# Homo sapiens KLF9 Krueppel-like factor 9 [Q13886]

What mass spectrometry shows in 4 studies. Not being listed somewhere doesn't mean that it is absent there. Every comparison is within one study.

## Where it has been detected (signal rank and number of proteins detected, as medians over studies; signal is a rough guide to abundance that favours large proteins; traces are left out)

  MD55A3 cells  rank 4100 of 7700 (1 study)

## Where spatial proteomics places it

  nucleus  NCI-H1568 cells, NCI-H1975 cells, NCI-H2009 cells

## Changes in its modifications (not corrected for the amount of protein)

  S122 phosphorylation (Q13886): 10% serum (10 min) vs untreated [human cardiac myocytes (HCM) in culture]: 6.4x higher (n=4)
  S122 phosphorylation (Q13886): LB-100 (4 µM, 12 h) vs untreated [human SW-480 colorectal adenocarcinoma cells]: 1.8x higher (n=4)